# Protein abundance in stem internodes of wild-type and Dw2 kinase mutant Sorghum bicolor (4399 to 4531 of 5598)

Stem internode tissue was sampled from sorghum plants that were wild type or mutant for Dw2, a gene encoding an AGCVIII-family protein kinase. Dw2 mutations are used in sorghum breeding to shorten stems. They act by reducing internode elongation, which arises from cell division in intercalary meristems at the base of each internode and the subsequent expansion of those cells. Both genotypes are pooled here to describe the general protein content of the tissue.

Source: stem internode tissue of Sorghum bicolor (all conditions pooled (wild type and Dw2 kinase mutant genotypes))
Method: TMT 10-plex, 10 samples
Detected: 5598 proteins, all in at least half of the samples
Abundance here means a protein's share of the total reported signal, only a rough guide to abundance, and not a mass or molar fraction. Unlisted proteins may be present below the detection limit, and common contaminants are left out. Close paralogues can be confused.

Sobic.004G229200.1 (Arabidopsis Phosphate-responsive 1 family protein Rice phosphate-induced protein 1 conserved region domain containing protein, expressed) [19 ppm]
Sobic.004G311600.1 (Arabidopsis lysm domain GPI-anchored protein 1 precursor Rice lysM domain-containing GPI-anchored protein precursor, putative, expressed) [19 ppm]
Sobic.001G478600.1 (Arabidopsis uroporphyrinogen-III synthase family protein Rice uroporphyrinogen III synthase, putative, expressed) [19 ppm]
Sobic.008G165100.1 (Arabidopsis GC-rich sequence DNA-binding factor-like protein with Tuftelin interacting domain Rice G-patch domain containing protein, putative, expressed) [19 ppm]
Sobic.003G168700.1 (Arabidopsis photosynthetic electron transfer B Rice cytochrome b6, putative, expressed) [19 ppm]
Sobic.003G002100.1 (Arabidopsis HAESA-like 1 Rice receptor-like protein kinase 5 precursor, putative, expressed) [19 ppm]
Sobic.003G341700.2 (Arabidopsis exocyst subunit exo70 family protein B1 Rice exo70 exocyst complex subunit domain containing protein, expressed) [19 ppm]
Sobic.001G445000.1 (Arabidopsis Cation efflux family protein Rice cation efflux family protein, putative, expressed) [19 ppm]
Sobic.002G003000.1 (Arabidopsis Rice expressed protein) [19 ppm]
Sobic.004G258600.1 (Arabidopsis indole-3-butyric acid response 5 Rice dual specificity protein phosphatase, putative, expressed) [19 ppm]
Sobic.006G094000.1 (Arabidopsis pectin methylesterase inhibitor 2 Rice PME/invertase inhibitor, putative, expressed) [19 ppm]
Sobic.010G263900.1 (Arabidopsis Rice expressed protein) [19 ppm]
Sobic.002G365100.2 (Arabidopsis RNA-binding (RRM/RBD/RNP motifs) family protein Rice RNA recognition motif containing protein, putative, expressed) [19 ppm]
Sobic.001G499000.2 [19 ppm]
Sobic.007G140600.1 (Arabidopsis stromal cell-derived factor 2-like protein precursor Rice stromal cell-derived factor 2-like protein precursor, putative, expressed) [19 ppm]
Sobic.005G114500.2 (Arabidopsis O-fucosyltransferase family protein Rice growth regulator related protein, putative, expressed) [19 ppm]
Sobic.007G091100.5 (Arabidopsis purple acid phosphatase 23 Rice purple acid phosphatase, putative, expressed) [19 ppm]
Sobic.006G143300.1 (Arabidopsis Nuclear transport factor 2 (NTF2) family protein with RNA binding (RRM-RBD-RNP motifs) domain Rice nuclear transport factor 2, putative, expressed) [19 ppm]
Sobic.002G121600.1 (Arabidopsis phosphate starvation response 1 Rice myb-like DNA-binding domain containing protein, expressed) [19 ppm]
Sobic.002G152900.1 (Arabidopsis topoisomerase 6 subunit B Rice OsTOP6B - Topoisomerase 6 subunit B, expressed) [19 ppm]
Sobic.009G068000.4 (Arabidopsis Rice late embryogenesis abundant protein, putative, expressed) [19 ppm]
Sobic.001G339100.3 (Arabidopsis glucose-6-phosphate dehydrogenase 2 Rice glucose-6-phosphate 1-dehydrogenase, chloroplast precursor, putative, expressed) [19 ppm]
Sobic.002G194700.1 (Arabidopsis UDP-Glycosyltransferase / trehalose-phosphatase family protein Rice trehalose synthase, putative, expressed) [19 ppm]
Sobic.002G296300.1 (Arabidopsis Rice expressed protein) [19 ppm]
Sobic.010G077300.1 (Arabidopsis mechanosensitive channel of small conductance-like 10 Rice uncharacterized mscS family protein, putative, expressed) [19 ppm]
Sobic.010G209700.1 (Arabidopsis Rice expressed protein) [19 ppm]
Sobic.003G010500.1 (Arabidopsis proline extensin-like receptor kinase 1 Rice protein kinase domain containing protein, expressed) [19 ppm]
Sobic.002G431300.2 (Arabidopsis Protein of unknown function (DUF155) Rice uncharacterized ACR, YagE family COG1723 containing protein, expressed) [19 ppm]
Sobic.001G478700.1 (Arabidopsis Rice THION26 - Plant thionin family protein precursor, expressed) [19 ppm]
Sobic.002G314900.1 (Arabidopsis Rice expressed protein) [19 ppm]
Sobic.007G036700.3 (Arabidopsis LSD1-like2 Rice amine oxidase, putative, expressed) [19 ppm]
Sobic.002G357000.1 (Arabidopsis Peroxidase superfamily protein Rice peroxidase precursor, putative, expressed) [19 ppm]
Sobic.009G049200.1 (Arabidopsis GAMMA-TUBULIN COMPLEX PROTEIN 4 Rice Spc97 / Spc98 family protein, putative, expressed) [19 ppm]
Sobic.003G181800.1 (Arabidopsis CBL-interacting protein kinase 8 Rice CAMK_KIN1/SNF1/Nim1_like.10 - CAMK includes calcium/calmodulin depedent protein kinases, expressed) [19 ppm]
Sobic.005G021500.1 (Arabidopsis ENTH/VHS family protein Rice protein of unknown function, DUF618 domain containing protein, expressed) [19 ppm]
Sobic.006G207800.1 (Arabidopsis Plastid-lipid associated protein PAP / fibrillin family protein Rice PAP fibrillin family domain containing protein, expressed) [19 ppm]
Sobic.010G239800.1 (Arabidopsis decapping 2 Rice hydrolase, NUDIX family, domain containing protein, expressed) [19 ppm]
Sobic.003G345500.1 (Arabidopsis ureidoglycolate hydrolases Rice ureidoglycolate hydrolase, putative, expressed) [19 ppm]
Sobic.002G370100.1 (Arabidopsis Heavy metal transport/detoxification superfamily protein Rice proline-rich protein, putative, expressed) [19 ppm]
Sobic.003G361800.1 (Arabidopsis carboxyl-terminal domain (ctd) phosphatase-like 2 Rice double-stranded RNA binding motif containing protein, expressed) [19 ppm]
Sobic.010G178200.1 (Arabidopsis hemoglobin 3 Rice hemoglobin-like protein HbO, putative, expressed) [19 ppm]
Sobic.001G497900.2 (Arabidopsis Rice XS domain containing protein, expressed) [19 ppm]
Sobic.007G200500.1 (Arabidopsis autoinhibited Ca2+ -ATPase, isoform 8 Rice calcium-transporting ATPase, plasma membrane-type, putative, expressed) [19 ppm]
Sobic.002G304000.1 (Arabidopsis beta-ureidopropionase Rice nitrilase, putative, expressed) [18 ppm]
Sobic.010G241600.3 (Arabidopsis Polynucleotidyl transferase, ribonuclease H-like superfamily protein Rice RNASEH2A - Putative ribonuclease H2 large subunit, expressed) [18 ppm]
Sobic.005G004900.1 (Arabidopsis TRICHOME BIREFRINGENCE-LIKE 34 Rice PMR5, putative, expressed) [18 ppm]
Sobic.001G105300.1 (Arabidopsis DNA binding Rice GA15368-PA, putative, expressed) [18 ppm]
Sobic.010G214600.1 (Arabidopsis chloride channel A Rice chloride transporter, chloride channel family, putative, expressed) [18 ppm]
Sobic.006G061100.3 (Arabidopsis homolog of yeast sucrose nonfermenting 4 Rice CBS domain containing membrane protein, putative, expressed) [18 ppm]
Sobic.007G153500.1 (Arabidopsis ZIP metal ion transporter family Rice metal cation transporter, putative, expressed) [18 ppm]
Sobic.007G211400.1 (Arabidopsis Leucine-rich repeat (LRR) family protein Rice polygalacturonase inhibitor 2 precursor, putative, expressed) [18 ppm]
Sobic.009G001200.1 (Arabidopsis Zinc finger (C3HC4-type RING finger) family protein Rice zinc finger, C3HC4 type domain containing protein, expressed) [18 ppm]
Sobic.003G336900.1 (Arabidopsis Leucine-rich repeat protein kinase family protein Rice inactive receptor kinase At2g26730 precursor, putative, expressed) [18 ppm]
Sobic.004G354700.1 (Arabidopsis TCP family transcription factor Rice TCP family transcription factor, putative, expressed) [18 ppm]
Sobic.003G362200.1 (Arabidopsis nucleobase-ascorbate transporter 12 Rice nucleobase-ascorbate transporter, putative, expressed) [18 ppm]
Sobic.007G073600.1 (Arabidopsis Rice expressed protein) [18 ppm]
Sobic.001G057800.1 (Arabidopsis Bax inhibitor-1 family protein Rice transmembrane BAX inhibitor motif-containing protein, putative, expressed) [18 ppm]
Sobic.009G157900.1 (Arabidopsis maternal effect embryo arrest 59 Rice expressed protein) [18 ppm]
Sobic.004G357100.3 (Arabidopsis ARM repeat superfamily protein Rice expressed protein) [18 ppm]
Sobic.002G386400.1 (Arabidopsis chloroplast RNA-binding protein 29 Rice RNA recognition motif containing protein, putative, expressed) [18 ppm]
Sobic.006G103200.2 (Arabidopsis Endoplasmic reticulum vesicle transporter protein Rice endoplasmic reticulum-Golgi intermediate compartment protein 3, putative, expressed) [18 ppm]
Sobic.008G037300.1 (Arabidopsis centroradialis Rice RCN1 Centroradialis-like1 homogous to TFL1 gene) [18 ppm]
Sobic.004G047700.1 (Arabidopsis Rice expressed protein) [18 ppm]
Sobic.002G280400.1 (Arabidopsis acyl carrier protein 2 Rice acyl carrier protein, putative, expressed) [18 ppm]
Sobic.007G116100.1 (Arabidopsis Thioredoxin z Rice thioredoxin, putative, expressed) [18 ppm]
Sobic.004G196800.4 (Arabidopsis Tetratricopeptide repeat (TPR)-like superfamily protein Rice tetratricopeptide repeat containing protein, putative, expressed) [18 ppm]
Sobic.002G337500.1 (Arabidopsis UDP-glucosyl transferase 88A1 Rice anthocyanidin 5,3-O-glucosyltransferase, putative, expressed) [18 ppm]
Sobic.009G135500.1 (Arabidopsis Deoxyxylulose-5-phosphate synthase Rice transketolase, putative, expressed) [18 ppm]
Sobic.008G055100.1 (Arabidopsis Disease resistance-responsive (dirigent-like protein) family protein Rice dirigent, putative, expressed) [18 ppm]
Sobic.004G241300.1 (Arabidopsis P-loop containing nucleoside triphosphate hydrolases superfamily protein Rice kinesin motor domain containing protein, putative, expressed) [18 ppm]
Sobic.009G130900.1 (Arabidopsis oxidoreductase, 2OG-Fe(II) oxygenase family protein Rice oxidoreductase, 2OG-Fe oxygenase family protein, putative, expressed) [18 ppm]
Sobic.010G081200.2 (Arabidopsis Rice expressed protein) [18 ppm]
Sobic.006G275200.1 (Arabidopsis Cox19-like CHCH family protein Rice CHCH domain containing protein, expressed) [18 ppm]
Sobic.010G027200.2 (Arabidopsis CLP protease proteolytic subunit 2 Rice OsClp9 - Putative Clp protease homologue, expressed) [18 ppm]
Sobic.001G008200.1 (Arabidopsis GC-rich sequence DNA-binding factor-like protein Rice expressed protein) [18 ppm]
Sobic.004G032500.1 (Arabidopsis Uncharacterised protein family (UPF0497) Rice retrotransposon protein, putative, unclassified, expressed) [18 ppm]
Sobic.002G199100.1 (Arabidopsis FKBP-like peptidyl-prolyl cis-trans isomerase family protein Rice peptidyl-prolyl cis-trans isomerase, putative, expressed) [18 ppm]
Sobic.004G113100.2 (Arabidopsis spermidine synthase 3 Rice spermidine synthase, putative, expressed) [18 ppm]
Sobic.009G250800.1 (Arabidopsis Pectin lyase-like superfamily protein Rice polygalacturonase, putative, expressed) [18 ppm]
Sobic.006G183000.2 (Arabidopsis Zinc finger, C3HC4 type (RING finger) family protein Rice zinc finger family protein, putative, expressed) [18 ppm]
Sobic.004G243400.1 (Arabidopsis Copper amine oxidase family protein Rice copper methylamine oxidase precursor, putative, expressed) [18 ppm]
Sobic.009G207000.1 (Arabidopsis Protein of unknown function (DUF502) Rice protein of unknown function DUF502 domain containing protein, expressed) [18 ppm]
Sobic.002G009800.1 (Arabidopsis leo1-like family protein Rice VIP4, putative, expressed) [18 ppm]
Sobic.001G103300.3 (Arabidopsis endoplasmic reticulum-type calcium-transporting ATPase 3 Rice calcium-transporting ATPase 3, endoplasmic reticulum-type, putative, expressed) [18 ppm]
Sobic.006G046700.1 (Arabidopsis vacuolar protein sorting 11 Rice vacuolar protein sorting-associated protein 11, putative, expressed) [18 ppm]
Sobic.009G015900.1 (Arabidopsis histone H2A 12 Rice Core histone H2A/H2B/H3/H4 domain containing protein, putative, expressed) [18 ppm]
Sobic.003G429000.4 (Arabidopsis NADPH:quinone oxidoreductase Rice NADPH quinone oxidoreductase, putative, expressed) [18 ppm]
Sobic.006G082700.2 (Arabidopsis Acyl-CoA N-acyltransferases (NAT) superfamily protein Rice expressed protein) [18 ppm]
Sobic.002G261900.3 (Arabidopsis Rice arabinogalactan protein, putative, expressed) [18 ppm]
Sobic.002G128000.1 (Arabidopsis Domain of unknown function (DUF303) Rice receptor protein kinase, putative, expressed) [18 ppm]
Sobic.006G016200.1 (Arabidopsis Rice expressed protein) [18 ppm]
Sobic.001G368500.1 (Arabidopsis Ribosomal protein L6 family Rice ribosomal protein L6, putative, expressed) [18 ppm]
Sobic.002G060900.1 (Arabidopsis phosphate transporter traffic facilitator1 Rice WD domain, G-beta repeat domain containing protein, expressed) [18 ppm]
Sobic.003G028100.1 (Arabidopsis mitotic phosphoprotein N\ end (MPPN) family protein Rice MPPN domain containing protein, expressed) [18 ppm]
Sobic.007G073100.1 (Arabidopsis polyamine oxidase 1 Rice amine oxidase, flavin-containing, domain containing protein, expressed) [18 ppm]
Sobic.005G211500.1 (Arabidopsis beta-xylosidase 2 Rice glycosyl hydrolase family 3 protein, putative, expressed) [18 ppm]
Sobic.006G163000.4 (Arabidopsis SH3 domain-containing protein Rice src homology-3 domain protein 3, putative, expressed) [18 ppm]
Sobic.008G145800.4 (Arabidopsis Xanthine/uracil permease family protein Rice nucleobase-ascorbate transporter, putative, expressed) [18 ppm]
Sobic.003G024200.1 (Arabidopsis phytochelatin synthase 1 (PCS1) Rice glutathione gamma-glutamylcysteinyltransferase 1, putative, expressed) [18 ppm]
Sobic.001G516800.2 (Arabidopsis chloroplast signal recognition particle component (CAO) Rice signal recognition particle 43 kDa protein, chloroplast precursor, putative, expressed) [18 ppm]
Sobic.001G508800.1 (Arabidopsis beta-amylase 1 Rice beta-amylase, putative, expressed) [18 ppm]
Sobic.001G493100.1 [18 ppm]
Sobic.006G237300.2 (Arabidopsis flavanone 3-hydroxylase Rice gibberellin 20 oxidase 2, putative, expressed) [18 ppm]
Sobic.003G127400.1 (Arabidopsis BSD domain-containing protein Rice BSD domain-containing protein, putative, expressed) [18 ppm]
Sobic.007G141200.1 (Arabidopsis cinnamoyl coa reductase 1 Rice cinnamoyl-CoA reductase, putative, expressed) [18 ppm]
Sobic.003G396000.1 (Arabidopsis RING domain ligase2 Rice copine, putative, expressed) [18 ppm]
Sobic.001G024000.1 (Arabidopsis pumilio 24 Rice expressed protein) [18 ppm]
Sobic.004G151400.1 (Arabidopsis Nucleotide-diphospho-sugar transferases superfamily protein Rice glycosyl transferase 8 domain containing protein, putative, expressed) [18 ppm]
Sobic.006G029400.3 (Arabidopsis SGNH hydrolase-type esterase superfamily protein Rice GDSL-like lipase/acylhydrolase, putative, expressed) [18 ppm]
Sobic.007G217000.2 (Arabidopsis peroxin 5 Rice tetratricopeptide repeat domain containing protein, expressed) [18 ppm]
Sobic.007G041400.1 (Arabidopsis Protein of unknown function (DUF1336) Rice DUF1336 domain containing protein, expressed) [18 ppm]
Sobic.004G257700.1 (Arabidopsis Eukaryotic aspartyl protease family protein Rice aspartic proteinase nepenthesin-1 precursor, putative, expressed) [18 ppm]
Sobic.010G177100.1 (Arabidopsis Leucine-rich repeat protein kinase family protein Rice expressed protein) [18 ppm]
Sobic.001G014900.2 (Arabidopsis AMP-dependent synthetase and ligase family protein Rice AMP-binding enzyme, putative, expressed) [18 ppm]
Sobic.003G073900.1 (Arabidopsis Rice expressed protein) [18 ppm]
Sobic.001G027600.1 (Arabidopsis Ribosomal L18p/L5e family protein Rice ribosomal L18p/L5e family protein, putative, expressed) [18 ppm]
Sobic.001G396300.1 (Arabidopsis CP12 domain-containing protein 1 Rice calvin cycle protein CP12, putative, expressed) [18 ppm]
Sobic.010G014500.1 (Arabidopsis Eukaryotic aspartyl protease family protein Rice aspartic protease, putative, expressed) [18 ppm]
Sobic.005G187300.1 (Arabidopsis phosphatidic acid phosphohydrolase 2 Rice lipin, N-terminal conserved region family protein, expressed) [17 ppm]
Sobic.006G172000.1 (Arabidopsis Pectin lyase-like superfamily protein Rice pectinesterase, putative, expressed) [17 ppm]
Sobic.004G267000.4 (Arabidopsis RAD-like 6 Rice MYB family transcription factor, putative, expressed) [17 ppm]
Sobic.004G345400.1 (Arabidopsis actin-related protein C1B Rice WD domain, G-beta repeat domain containing protein, expressed) [17 ppm]
Sobic.001G524200.1 (Arabidopsis Protein kinase superfamily protein Rice serine/threonine-protein kinase, putative, expressed) [17 ppm]
Sobic.007G047700.1 (Arabidopsis NAC 014 Rice no apical meristem protein, putative, expressed) [17 ppm]
Sobic.002G280700.1 (Arabidopsis Transducin family protein / WD-40 repeat family protein Rice WD domain, G-beta repeat domain containing protein, expressed) [17 ppm]
Sobic.003G346200.9 (Arabidopsis ROP interactive partner 3 Rice myosin heavy chain-related, putative, expressed) [17 ppm]
Sobic.004G247200.1 (Arabidopsis Rice erwinia induced protein 2, putative, expressed) [17 ppm]
Sobic.006G044400.1 (Arabidopsis serine carboxypeptidase-like 20 Rice OsSCP23 - Putative Serine Carboxypeptidase homologue, expressed) [17 ppm]
Sobic.006G087500.2 (Arabidopsis Minichromosome maintenance (MCM2/3/5) family protein Rice MCM3 - Putative minichromosome maintenance MCM complex subunit 3, expressed) [17 ppm]
Sobic.009G070500.1 (Arabidopsis Leucine-rich repeat (LRR) family protein Rice uncharacterized protein At4g06744 precursor, putative, expressed) [17 ppm]
Sobic.006G200700.3 (Arabidopsis Translation elongation factor EF1A/initiation factor IF2gamma family protein Rice elongation factor Tu, putative, expressed) [17 ppm]
Sobic.001G088100.3 (Arabidopsis homolog of yeast ADA2 2B Rice transcriptional adaptor, putative, expressed) [17 ppm]
Sobic.006G236800.1 (Arabidopsis microtubule end binding protein EB1A Rice ATEB1A-like microtubule associated protein, putative, expressed) [17 ppm]